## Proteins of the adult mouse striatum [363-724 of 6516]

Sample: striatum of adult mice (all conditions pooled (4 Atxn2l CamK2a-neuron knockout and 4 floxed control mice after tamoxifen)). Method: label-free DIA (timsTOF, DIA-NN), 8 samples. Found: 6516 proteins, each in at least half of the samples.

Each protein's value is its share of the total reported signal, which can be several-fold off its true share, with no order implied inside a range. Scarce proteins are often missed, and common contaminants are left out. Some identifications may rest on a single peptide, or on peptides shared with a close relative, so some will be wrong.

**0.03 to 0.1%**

| symbol | name |
| --- | --- |
| AAK1 |  |
| AARS1 |  |
| ABI1 |  |
| ACADL |  |
| ACAT1 |  |
| ACLY |  |
| ACTN4 |  |
| ACTR1A |  |
| ACTR3 |  |
| ADCY5 |  |
| AFG3L2 |  |
| AK1 |  |
| ALDH1B1 |  |
| ALDH1L1 |  |
| ALDH2 |  |
| AMPH |  |
| AP1B1 |  |
| AP2A2 |  |
| AP3B2 |  |
| APOE |  |
| ARF5 |  |
| ARHGDIA |  |
| ARL8B |  |
| ARPC5 |  |
| ARPC5L |  |
| ATP5PO |  |
| ATP8A1 |  |
| AUH |  |
| BAIAP2 |  |
| BIN1 |  |
| BRK1 |  |
| BSN |  |
| BTBD17 |  |
| C12orf57 |  |
| CACNA2D1 |  |
| CACNA2D2 |  |
| CADM2 |  |
| CADM3 |  |
| CADPS |  |
| CALB1 |  |
| CAP2 |  |
| CAPZA2 |  |
| CBR1 |  |
| CBX3 |  |
| CCT4 |  |
| CCT5 |  |
| CCT6A |  |
| CCT6B |  |
| CFL2 |  |
| CHCHD4 |  |
| CHMP4B |  |
| CHORDC1 |  |
| CHTOP |  |
| CLASP2 |  |
| CLIC4 |  |
| COPS2 |  |
| COPS3 |  |
| COPS5 |  |
| CORO1A |  |
| CORO1B |  |
| CPE |  |
| CPLX1 |  |
| CPNE6 |  |
| CRIP2 |  |
| CRYZL1 |  |
| CTNNA2 |  |
| CTNNB1 |  |
| CTTN |  |
| CYFIP2 |  |
| CYRIB |  |
| DBN1 |  |
| DCLK1 |  |
| DCTN1 |  |
| DCTN2 |  |
| DDB1 |  |
| DDX39B |  |
| DENR |  |
| DIRAS2 |  |
| DLG1 |  |
| DLG4 |  |
| DNAJA1 |  |
| DNAJA2 |  |
| DNAJC6 |  |
| DNM3 |  |
| DPP6 |  |
| DPYSL3 |  |
| DUSP3 |  |
| DYNC1LI1 |  |
| EEF1A2 |  |
| EEF1G |  |
| EFHD2 |  |
| EIF4H |  |
| ELOC |  |
| EPB41L2 |  |
| EPN1 |  |
| ERC2 |  |
| ETFB |  |
| EWSR1 |  |
| FH |  |
| FHL1 |  |
| FIS1 |  |
| FKBP4 |  |
| FLOT1 |  |
| FSCN1 |  |
| G3BP2 |  |
| GABARAPL1 |  |
| GABARAPL2 |  |
| GAD1 |  |
| GDAP1L1 |  |
| GDI2 |  |
| GIT1 |  |
| GLO1 |  |
| GNAI2 |  |
| GNAL |  |
| GNAQ |  |
| GNAZ |  |
| GNG12 |  |
| GPD1 |  |
| GPD2 |  |
| GPHN |  |
| GSN |  |
| GSTM3 |  |
| HAGH |  |
| HAPLN1 |  |
| HDHD2 |  |
| HMGB1 |  |
| HNRNPA3 |  |
| HNRNPDL |  |
| HNRNPK |  |
| HPCAL4 |  |
| HSP90B1 |  |
| HSPH1 |  |
| IDH1 |  |
| IDH2 |  |
| IMPACT |  |
| IPO5 |  |
| ISCU |  |
| ITPA |  |
| KCNA2 |  |
| KCTD12 |  |
| KHDRBS1 |  |
| KIAA0513 | KIAA0513 |
| KIF21A |  |
| KRAS |  |
| LAP3 |  |
| LGALSL |  |
| LGI1 |  |
| LGI3 |  |
| LIN7A |  |
| LMNB1 |  |
| MACROH2A1 |  |
| MAOB |  |
| MAPK3 |  |
| MATR3 |  |
| MICAL3 |  |
| MPC2 |  |
| MPI |  |
| MTCH2 |  |
| MTPN |  |
| MYL6 |  |
| MYO1D |  |
| MYO5A |  |
| NAP1L1 |  |
| NCALD |  |
| NCKAP1 |  |
| NCL |  |
| NCS1 |  |
| NDRG4 |  |
| NDUFA6 |  |
| NDUFA7 |  |
| NDUFB9 |  |
| NFASC |  |
| NIPSNAP1 |  |
| NLRX1 |  |
| NNT |  |
| NPEPPS |  |
| NRN1 |  |
| NRXN3 |  |
| OGDH |  |
| OGDHL |  |
| OLA1 |  |
| OMG |  |
| OPA1 |  |
| P4HB |  |
| PA2G4 |  |
| PAFAH1B2 |  |
| PAK1 |  |
| PARK7 |  |
| PC |  |
| PCBP2 |  |
| PCMT1 |  |
| PDAP1 |  |
| PDHX |  |
| PDIA3 |  |
| PEA15 |  |
| PFKP |  |
| PGRMC1 |  |
| PHB2 |  |
| PHGDH |  |
| PI4KA |  |
| PICALM |  |
| PIP4K2B |  |
| PIP4K2C |  |
| PITPNA |  |
| PLAA |  |
| PLS3 |  |
| PPA1 |  |
| PPIB |  |
| PPID |  |
| PPM1E |  |
| PPP1CA |  |
| PPP1CB |  |
| PPP1R1B |  |
| PPP1R7 |  |
| PPP1R9B |  |
| PPP2R5D |  |
| PPP3R1 |  |
| PRKAR2B |  |
| PRKCB |  |
| PRKCE |  |
| PSAT1 |  |
| PSD3 |  |
| PSMA1 |  |
| PSMA3 |  |
| PSMA4 |  |
| PSMA5 |  |
| PSMA6 |  |
| PSMB2 |  |
| PSMB6 |  |
| PSMC2 |  |
| PSMC5 |  |
| PSMD1 |  |
| PSMD6 |  |
| PTPA |  |
| PTPN11 |  |
| PYCR3 |  |
| RAB10 |  |
| RAB18 |  |
| RAB1A |  |
| RAB3C |  |
| RAB5A |  |
| RAB6A |  |
| RAB6B |  |
| RABEP1 |  |
| RACK1 |  |
| RAP1A |  |
| RASAL3 |  |
| REEP1 |  |
| REEP5 |  |
| RGS7 |  |
| ROCK2 |  |
| RPL10A |  |
| RPL15 |  |
| RPL18 |  |
| RPL18A |  |
| RPL19 |  |
| RPL21 |  |
| RPL27 |  |
| RPL27A |  |
| RPL3 |  |
| RPL30 |  |
| RPL31 |  |
| RPL5 |  |
| RPL6 |  |
| RPL7 |  |
| RPL8 |  |
| RPLP2 |  |
| RPN1 |  |
| RPS11 |  |
| RPS13 |  |
| RPS15A |  |
| RPS18 |  |
| RPS19 |  |
| RPS20 |  |
| RPS24 |  |
| RPS27 |  |
| RPS29 |  |
| RPS4X |  |
| RPS7 |  |
| RPS8 |  |
| RPS9 |  |
| RTN1 |  |
| RUFY3 |  |
| SCG2 |  |
| SEPTIN2 |  |
| SEPTIN5 |  |
| SEPTIN8 |  |
| SFXN3 |  |
| SH3GLB2 |  |
| SLC25A4 |  |
| SLC4A4 |  |
| SLC6A17 |  |
| SNCA |  |
| SND1 |  |
| SNRPD3 |  |
| SOD1 |  |
| SPTBN2 |  |
| SRSF1 |  |
| SRSF3 |  |
| STK39 |  |
| STMN1 |  |
| STOML2 |  |
| STX12 |  |
| SYNGAP1 |  |
| TALDO1 |  |
| TCP1 |  |
| TIMM10 |  |
| TIMM13 |  |
| TLN2 |  |
| TPM1 |  |
| TUBB6 |  |
| TXNL1 |  |
| UBE2M |  |
| UBE2N |  |
| UQCRQ |  |
| USP14 |  |
| VAMP2 |  |
| VAPA |  |
| VAPB |  |
| VAT1 |  |
| VAT1L |  |
| VCAN |  |
| VCL |  |
| VIM |  |
| VPS29 |  |
| VPS35 |  |
| WARS1 |  |
| WASF1 |  |
| WBP2 |  |
| WDR1 |  |
| WDR7 |  |
| YARS1 |  |
| ZC2HC1A |  |

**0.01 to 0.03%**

  ACP1
  ADH5
  ASPA
  BASP1
  BDH1
  C2CD2L
  DTD1
  GNG4
  HNRNPC
  HNRNPM
  HNRNPR
  HP1BP3
  KCNAB2
  KCNJ10
  LETM1
  NDUFA10
  NRCAM
  PACS1
  PPM1A
  RAB35
  RPS27A
  RTCB
  SEPTIN9
  SRSF5
  STRAP
  TFG
  TOM1L2
  TSPAN2
  UGP2